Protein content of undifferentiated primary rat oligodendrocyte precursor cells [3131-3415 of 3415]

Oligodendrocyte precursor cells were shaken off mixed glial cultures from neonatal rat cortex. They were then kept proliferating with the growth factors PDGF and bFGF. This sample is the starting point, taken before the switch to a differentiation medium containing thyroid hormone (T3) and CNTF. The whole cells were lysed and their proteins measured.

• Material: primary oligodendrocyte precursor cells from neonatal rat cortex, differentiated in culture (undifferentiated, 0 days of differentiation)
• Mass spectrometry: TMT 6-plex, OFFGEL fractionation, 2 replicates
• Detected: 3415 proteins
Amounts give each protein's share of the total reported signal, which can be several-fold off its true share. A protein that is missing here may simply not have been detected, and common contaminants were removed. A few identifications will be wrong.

3131. Nck1 Nck1 protein  5 ppm
3132. Prxl2a Peroxiredoxin-like 2A  5 ppm
3133. Ints1 Protein Ints1  5 ppm
3134. Stk3 Serine/threonine-protein kinase 3  5 ppm
3135. Pafah2 Platelet-activating factor acetylhydrolase 2, cytoplasmic  4.9 ppm
3136. Map2k4 Protein Map2k4  4.9 ppm
3137. Hbs1l HBS1-like protein  4.8 ppm
3138. Mfn1 Mitofusin-1  4.8 ppm
3139. Csnk2b Casein kinase II subunit beta  4.8 ppm
3140. Raver1 Ribonucleoprotein PTB-binding 1  4.8 ppm
3141. Zfand1 Protein Zfand1  4.8 ppm
3142. Otulin LOC64038 protein  4.8 ppm
3143. Cpne2 Copine 2 protein  4.7 ppm
3144. Gkap1 G kinase-anchoring protein 1  4.7 ppm
3145. Dnaaf5 Protein Heatr2  4.7 ppm
3146. Ubap2l Protein Atp8b2  4.7 ppm
3147. Bphl Biphenyl hydrolase-like (Serine hydrolase)  4.7 ppm
3148. Exoc7 Exocyst complex component 7  4.6 ppm
3149. Otud7b Protein Otud7b  4.6 ppm
3150. Ugt1a7/Ugt1a6 UDP-glucuronosyltransferase 1A7  4.6 ppm
3151. Pde1c Dual specificity calcium/calmodulin-dependent 3',5'-cyclic nucleotide phosphodiesterase 1C  4.6 ppm
3152. Rad23a Protein Rad23a  4.6 ppm
3153. Ptges2 Prostaglandin E synthase 2 (Predicted), isoform CRA_b  4.6 ppm
3154. Lonp2 Lon protease homolog 2, peroxisomal  4.5 ppm
3155. Ndufa12 NADH dehydrogenase (Ubiquinone) 1 alpha subcomplex, 12 (Predicted), isoform CRA_b  4.4 ppm
3156. Slc25a51 Mitochondrial nicotinamide adenine dinucleotide transporter SLC25A51  4.4 ppm
3157. Tbc1d10b Protein Tbc1d10b  4.4 ppm
3158. Setd2 Histone-lysine N-methyltransferase  4.4 ppm
3159. Lrrc4b Leucine-rich repeat-containing protein 4B  4.3 ppm
3160. Vps50 Syndetin  4.3 ppm
3161. Ppp1r9a Neurabin-1  4.3 ppm
3162. Mbd3 Methyl-CpG binding domain protein 3 (Predicted), isoform CRA_a  4.3 ppm
3163. Ddr1 Epithelial discoidin domain-containing receptor 1  4.3 ppm
3164. Pik3c2a Phosphatidylinositol 3-kinase, C2 domain containing, alpha polypeptide (Predicted), isoform CRA_a  4.3 ppm
3165. Ak4 Adenylate kinase 4, mitochondrial  4.2 ppm
3166. Ptma Prothymosin alpha  4.1 ppm
3167. Casp6 Caspase-6  4.1 ppm
3168. Kdm1b Amine oxidase, flavin containing 1 (Predicted)  4.1 ppm
3169. Gabarap Gamma-aminobutyric acid receptor-associated protein  4.1 ppm
3170. Ten1 Protein Ten1  4.1 ppm
3171. Abhd11 Protein Abhd11  4.1 ppm
3172. Rps6kb1 Ribosomal protein S6 kinase beta-1  4.1 ppm
3173. Preb Guanine nucleotide-exchange factor SEC12  4.1 ppm
3174. Stim2 Protein Stim2  4.1 ppm
3175. Sar1b Small COPII coat GTPase SAR1B  4.1 ppm
3176. Cast Calpastatin  4 ppm
3177. Rpap1 RNA polymerase II-associated protein 1  4 ppm
3178. Phf5a PHD finger-like domain-containing protein 5A  4 ppm
3179. Ganc Protein Ganc  4 ppm
3180. Cryab Alpha-crystallin B chain  4 ppm
3181. Rnf114 E3 ubiquitin-protein ligase RNF114  4 ppm
3182. Sipa1l2 Signal-induced proliferation-associated 1-like protein 2  3.9 ppm
3183. Adi1 Acireductone dioxygenase  3.9 ppm
3184. Foxk1 Protein Foxk1  3.9 ppm
3185. Pals1 Protein PALS1  3.8 ppm
3186. Tubb6 Protein Tubb6  3.8 ppm
3187. Acbd6 Acyl-CoA-binding domain-containing protein 6  3.8 ppm
3188. Fam114a2 Protein Fam114a2  3.8 ppm
3189. Lrrc8d Volume-regulated anion channel subunit LRRC8D  3.8 ppm
3190. Mpdu1 Mannose-P-dolichol utilization defect 1  3.8 ppm
3191. Chchd6 MICOS complex subunit Mic25  3.8 ppm
3192. Mrps25 Small ribosomal subunit protein mS25  3.8 ppm
3193. Atp13a1 Atp13a1 protein  3.7 ppm
3194. Entpd5 Ectonucleoside triphosphate diphosphohydrolase 5  3.7 ppm
3195. Sh2b1 SH2B adapter protein 1  3.7 ppm
3196. M0RCH8 Uncharacterized protein  3.7 ppm
3197. Emc4 Protein Emc4  3.7 ppm
3198. Sdhaf2 Succinate dehydrogenase assembly factor 2, mitochondrial  3.7 ppm
3199. Capn5 Calpain-5  3.7 ppm
3200. Q5U2Q3 Ester hydrolase C11orf54 homolog  3.6 ppm
3201. Tom1 Protein Tom1  3.6 ppm
3202. Snx30 Protein Snx30  3.6 ppm
3203. Kndc1 Protein Kndc1  3.6 ppm
3204. Anapc7 Anaphase promoting complex subunit 7 (Predicted)  3.6 ppm
3205. Sox9 Transcription factor SOX-9  3.5 ppm
3206. Exoc8 Exocyst complex component 8  3.5 ppm
3207. Ralgapb Ral GTPase-activating protein subunit beta  3.5 ppm
3208. Ttc9c Tetratricopeptide repeat protein 9C  3.5 ppm
3209. Slc38a10 Solute carrier family 38 member 10  3.5 ppm
3210. Hdac3 Histone deacetylase 3  3.5 ppm
3211. Txn2 Thioredoxin, mitochondrial  3.5 ppm
3212. Rtn4ip1 Protein Rtn4ip1  3.4 ppm
3213. Ptpro Brain-enriched membrane-associated protein tyrosine phosphatase (BEM)-1  3.4 ppm
3214. Bcas2 Breast carcinoma amplified sequence 2  3.4 ppm
3215. Prkcq Protein kinase C theta type  3.4 ppm
3216. Ggt7 Glutathione hydrolase 7  3.4 ppm
3217. Nup62 Nuclear pore glycoprotein p62  3.4 ppm
3218. Acox3 Peroxisomal acyl-coenzyme A oxidase 3  3.4 ppm
3219. Bet1 BET1 homolog  3.3 ppm
3220. Ybx3 Y-box-binding protein 3  3.3 ppm
3221. Uqcc2 Ubiquinol-cytochrome-c reductase complex assembly factor 2  3.3 ppm
3222. Cetn2 Centrin 2, isoform CRA_a  3.3 ppm
3223. Gsta6 Glutathione S-transferase A6  3.3 ppm
3224. Xpot Exportin, tRNA (Nuclear export receptor for tRNAs) (Predicted), isoform CRA_a  3.3 ppm
3225. Bid BH3-interacting domain death agonist  3.3 ppm
3226. Strn4 Strn4 protein  3.3 ppm
3227. Isoc1 Isochorismatase domain-containing protein 1  3.3 ppm
3228. Slc17a5 Sialin  3.3 ppm
3229. Wdr46 BING4 protein  3.3 ppm
3230. Mt-atp8 ATP synthase F(0) complex subunit 8  3.2 ppm
3231. Cmtm6 CKLF-like MARVEL transmembrane domain containing 6  3.2 ppm
3232. Dhtkd1 2-oxoadipate dehydrogenase complex component E1  3.2 ppm
3233. Cbr3 Carbonyl reductase [NADPH] 3  3.2 ppm
3234. Fbf1 Fbf1 protein  3.2 ppm
3235. Unc45a Protein unc-45 homolog A  3.1 ppm
3236. Rnf14 Protein Rnf14  3.1 ppm
3237. Dstyk Dual serine/threonine and tyrosine protein kinase  3.1 ppm
3238. Mrpl48 Mitochondrial ribosomal protein L48 (Predicted), isoform CRA_c  3.1 ppm
3239. Klc4 Kinesin light chain 4  3.1 ppm
3240. Bles03 UPF0696 protein C11orf68 homolog  3.1 ppm
3241. Pck1 Phosphoenolpyruvate carboxykinase, cytosolic [GTP]  3 ppm
3242. Nrbp1 Nuclear receptor binding protein  3 ppm
3243. Dgka Diacylglycerol kinase alpha  3 ppm
3244. H1-1 Histone H1.1  3 ppm
3245. Prrc1 Protein PRRC1  3 ppm
3246. Selenof Selenoprotein F  3 ppm
3247. Gabarapl1 Gamma-aminobutyric acid receptor-associated protein-like 1  2.9 ppm
3248. Sfxn5 Sideroflexin-5  2.9 ppm
3249. Sos1 Protein Sos1  2.9 ppm
3250. Fuk Fucokinase (Predicted)  2.9 ppm
3251. Slmap Sarcolemmal membrane-associated protein  2.9 ppm
3252. Klhl9 Kelch-like 9 (Drosophila)  2.8 ppm
3253. Ppig Peptidyl-prolyl cis-trans isomerase G  2.8 ppm
3254. Rps27 Small ribosomal subunit protein eS27  2.8 ppm
3255. Ptpmt1 Phosphatidylglycerophosphatase and protein-tyrosine phosphatase 1  2.8 ppm
3256. Pi4kb Phosphatidylinositol 4-kinase beta  2.8 ppm
3257. Myo1c Unconventional myosin-Ic  2.7 ppm
3258. Tbcel Tubulin-specific chaperone cofactor E-like protein  2.7 ppm
3259. Safb2 Protein Safb2  2.7 ppm
3260. Osbpl11 Oxysterol-binding protein  2.7 ppm
3261. Pi4ka Phosphatidylinositol 4-kinase alpha  2.7 ppm
3262. Sf3b5 Protein Sf3b5  2.7 ppm
3263. Gba2 Non-lysosomal glucosylceramidase  2.7 ppm
3264. Sparcl1 SPARC-like protein 1  2.7 ppm
3265. Naglu Protein Naglu  2.7 ppm
3266. Cmtr1 Cap-specific mRNA (nucleoside-2'-O-)-methyltransferase 1  2.6 ppm
3267. Ttl Tubulin--tyrosine ligase  2.6 ppm
3268. Zng1 Zinc-regulated GTPase metalloprotein activator 1  2.6 ppm
3269. Msh6 Protein LOC100360342  2.5 ppm
3270. Trappc2b Trafficking protein particle complex subunit 2B  2.5 ppm
3271. Lancl2 LanC lantibiotic synthetase component C-like 2 (Bacterial)  2.5 ppm
3272. Atg2b Protein Atg2b  2.5 ppm
3273. Pnisr Protein Pnisr  2.5 ppm
3274. Pepd Xaa-Pro dipeptidase  2.5 ppm
3275. Nup43 LOC683983 protein  2.4 ppm
3276. Lyar Cell growth-regulating nucleolar protein  2.4 ppm
3277. Acsf2 Medium-chain acyl-CoA ligase ACSF2, mitochondrial  2.4 ppm
3278. Apba1 Amyloid-beta A4 precursor protein-binding family A member 1  2.4 ppm
3279. Msi2 Protein Msi2  2.4 ppm
3280. Pgs1 Protein Pgs1  2.4 ppm
3281. Gas7 Growth arrest-specific protein 7  2.4 ppm
3282. Frmd5 Protein Frmd5  2.4 ppm
3283. Aktip AKT-interacting protein  2.4 ppm
3284. Fabp3 Fatty acid-binding protein, heart  2.4 ppm
3285. Chd3 Chromodomain helicase DNA-binding protein 3 long isoform  2.3 ppm
3286. Apbb1 Amyloid beta precursor protein binding family B member 1  2.3 ppm
3287. Slc4a7 Sodium bicarbonate cotransporter 3  2.3 ppm
3288. Spg21 Maspardin  2.3 ppm
3289. LOC100910130 Protein Fam50a  2.3 ppm
3290. Pds5a Sister chromatid cohesion protein PDS5 homolog A  2.3 ppm
3291. Fam8a1 Protein Fam8a1  2.3 ppm
3292. Rxrb/Rxra/Rxrg Retinoic acid receptor RXR-beta  2.2 ppm
3293. Rdh11 Protein Rdh11  2.2 ppm
3294. Cars2 Protein Cars2  2.2 ppm
3295. Rrp9 Protein Rrp9  2.2 ppm
3296. Hmg20a High mobility group 20A (Predicted)  2.2 ppm
3297. Basp1 Brain acid soluble protein 1  2.2 ppm
3298. Bcs1l BCS1-like (Yeast)  2.2 ppm
3299. Xrcc4 Protein Xrcc4  2.2 ppm
3300. Npl N-acetylneuraminate lyase  2.1 ppm
3301. Pvrl1 Poliovirus receptor-related 1  2.1 ppm
3302. Mmp15 Protein Mmp15  2.1 ppm
3303. Nt5e 5'-nucleotidase  2.1 ppm
3304. Ndufa11 NADH dehydrogenase [ubiquinone] 1 alpha subcomplex subunit 11  2.1 ppm
3305. Sft2d3 Protein Sft2d3  2.1 ppm
3306. Stam2 Signal transducing adapter molecule 2  2.1 ppm
3307. Sdsl Serine dehydratase-like  2.1 ppm
3308. Tbc1d23 Protein Tbc1d23  2.1 ppm
3309. Memo1 Protein MEMO1  2.1 ppm
3310. Git2 ARF GTPase-activating protein GIT2  2 ppm
3311. Ldlr Low-density lipoprotein receptor  2 ppm
3312. Ahctf1 Protein Ahctf1  2 ppm
3313. Nob1 RNA-binding protein NOB1  2 ppm
3314. Tspan2 Tetraspanin-2  2 ppm
3315. Parvb Protein Parvb  2 ppm
3316. Thoc6 THO complex subunit 6 homolog  2 ppm
3317. Stat5b/Stat5a Signal transducer and activator of transcription 5B  1.9 ppm
3318. Wdr3 Protein Wdr3  1.9 ppm
3319. Nefm Neurofilament medium polypeptide  1.9 ppm
3320. Bcl2l1 Bcl-2-like protein 1  1.9 ppm
3321. Lmbrd1 Lysosomal cobalamin transport escort protein LMBD1  1.9 ppm
3322. Exog Endonuclease G-like 1 (Predicted), isoform CRA_d  1.9 ppm
3323. Snapin SNARE-associated protein Snapin  1.9 ppm
3324. Stat1 Signal transducer and activator of transcription  1.8 ppm
3325. Sec16a Protein Sec16a  1.8 ppm
3326. Cnot10 CCR4-NOT transcription complex subunit 10  1.8 ppm
3327. Slc26a2 Sulfate transporter  1.8 ppm
3328. Hdhd3 Haloacid dehalogenase-like hydrolase domain containing 3  1.8 ppm
3329. Fchsd2 FCH and double SH3 domains 2 (Predicted), isoform CRA_b  1.7 ppm
3330. Ptpra Receptor-type tyrosine-protein phosphatase alpha  1.7 ppm
3331. Ankrd28 Protein Ankrd28  1.7 ppm
3332. Camk2g Calcium/calmodulin-dependent protein kinase type II subunit gamma  1.7 ppm
3333. Nup58 Nucleoporin p58/p45  1.7 ppm
3334. Stx7 Syntaxin-7  1.7 ppm
3335. Ints7 Protein Ints7  1.7 ppm
3336. Nudt19 Acyl-coenzyme A diphosphatase NUDT19  1.6 ppm
3337. Mboat2 Membrane-bound glycerophospholipid O-acyltransferase 2  1.6 ppm
3338. Heatr6 HEAT repeat-containing protein 6  1.6 ppm
3339. Nova1 RNA-binding protein Nova-1  1.5 ppm
3340. Med22 Mediator of RNA polymerase II transcription subunit 22  1.5 ppm
3341. Nop2 Protein Nop2  1.5 ppm
3342. Wdfy2 Protein Wdfy2  1.5 ppm
3343. Tmem87a Protein Tmem87a  1.5 ppm
3344. Epb41l3 Erythrocyte protein band 4.1-like 3  1.5 ppm
3345. Xpo5 Protein Xpo5  1.5 ppm
3346. Eif6 Eukaryotic translation initiation factor 6  1.4 ppm
3347. Pcmtd2 Protein Pcmtd2  1.4 ppm
3348. Ercc4 Protein Ercc4  1.4 ppm
3349. Mcee Methylmalonyl CoA epimerase (Predicted), isoform CRA_d  1.4 ppm
3350. Plxdc2 Plexin domain containing 2  1.4 ppm
3351. LOC682914 Protein LOC682914  1.4 ppm
3352. Lbr Delta(14)-sterol reductase LBR  1.4 ppm
3353. Mtmr7 Myotubularin related protein 7 (Predicted), isoform CRA_a  1.4 ppm
3354. Arfgef2 Brefeldin A-inhibited guanine nucleotide-exchange protein 2  1.4 ppm
3355. Snx17 Sorting nexin-17  1.3 ppm
3356. Zeb1 Zinc finger E-box-binding homeobox 1  1.3 ppm
3357. Ilvbl IlvB (Bacterial acetolactate synthase)-like (Predicted), isoform CRA_c  1.3 ppm
3358. Gstm5 Glutathione S-transferase Mu 5  1.3 ppm
3359. Sema3d Protein Sema3d  1.3 ppm
3360. Camk1d Protein Camk1d  1.3 ppm
3361. Acap3 Centaurin, beta 5 (Predicted), isoform CRA_a  1.3 ppm
3362. Mark2 Serine/threonine-protein kinase MARK2  1.3 ppm
3363. Ptov1 Prostate tumor-overexpressed gene 1 protein homolog  1.3 ppm
3364. Mical3 Protein Mical3  1.3 ppm
3365. Cenpv Protein Cenpv  1.2 ppm
3366. Wdr81 WD repeat-containing protein 81  1.2 ppm
3367. Dhodh Dihydroorotate dehydrogenase (quinone), mitochondrial  1.2 ppm
3368. Repin1 DNA-binding protein REPIN1  1.2 ppm
3369. Tmem163 Transmembrane protein 163  1.1 ppm
3370. Abhd5 1-acylglycerol-3-phosphate O-acyltransferase ABHD5  1.1 ppm
3371. Fbxo18 F-box only protein 18 (Predicted)  1.1 ppm
3372. Smek1 Protein Smek1  1.1 ppm
3373. Aak1 AP2-associated protein kinase 1  1.1 ppm
3374. Ciapin1 Anamorsin  1.1 ppm
3375. Casp9 Caspase  1.1 ppm
3376. Pnpla7 Patatin-like phospholipase domain-containing protein 7  1.1 ppm
3377. Nsdhl Sterol-4-alpha-carboxylate 3-dehydrogenase, decarboxylating  1.1 ppm
3378. Scn3a Sodium channel protein type 3 subunit alpha  1.1 ppm
3379. Apba2 Amyloid-beta A4 precursor protein-binding family A member 2  1 ppm
3380. Atg5 Autophagy protein 5  1 ppm
3381. Mrps7 Small ribosomal subunit protein uS7m  1 ppm
3382. Zmpste24 Protein Zmpste24  1 ppm
3383. Tram1 Translocating chain-associated membrane protein 1  0.99 ppm
3384. Pdpk1 3-phosphoinositide-dependent protein kinase 1  0.99 ppm
3385. Gramd2b GRAM domain-containing protein 2B  0.99 ppm
3386. Phyhd1 Phytanoyl-CoA dioxygenase domain-containing protein 1  0.98 ppm
3387. Mpi Mannose-6-phosphate isomerase  0.95 ppm
3388. Tbc1d24 Protein Tbc1d24  0.93 ppm
3389. Ndrg1 Protein NDRG1  0.93 ppm
3390. Lipa Lysosomal acid lipase/cholesteryl ester hydrolase  0.93 ppm
3391. Gpsm1 G-protein-signaling modulator 1  0.92 ppm
3392. Jup Junction plakoglobin  0.92 ppm
3393. Dhcr24 Delta(24)-sterol reductase  0.85 ppm
3394. Os9 Protein OS-9  0.85 ppm
3395. Tldc1 Protein Tldc1  0.83 ppm
3396. Gng10 Guanine nucleotide-binding protein subunit gamma  0.82 ppm
3397. Scrib Protein Scrib  0.8 ppm
3398. Fbxo11 F-box only protein 11  0.8 ppm
3399. Cyhr1 Cysteine and histidine-rich protein 1  0.77 ppm
3400. Ranbp9 Uncharacterized protein  0.75 ppm
3401. Slc16a1 Monocarboxylate transporter 1  0.75 ppm
3402. Ints5 Protein Ints5  0.73 ppm
3403. Scrn2 Secernin-2  0.71 ppm
3404. Dph5 DPH5 homolog (S. cerevisiae)  0.7 ppm
3405. Nbea Protein Nbea  0.69 ppm
3406. Cox6a1 Cytochrome c oxidase subunit 6A1, mitochondrial  0.64 ppm
3407. Dnaja3 TID-1 short isoform  0.64 ppm
3408. Samhd1 Protein Samhd1  0.62 ppm
3409. Glrx2 Glutaredoxin-2, mitochondrial  0.6 ppm
3410. Nhp2 Nola2 protein  0.6 ppm
3411. Gtpbp4 GTP-binding protein 4  0.58 ppm
3412. Clip1 CAP-Gly domain-containing linker protein 1  0.56 ppm
3413. Ssbp1 Single-stranded DNA-binding protein, mitochondrial  0.55 ppm
3414. Ppp2r5a Protein Ppp2r5a  0.55 ppm
3415. Xpo4 Exportin 4 (Predicted)  0.5 ppm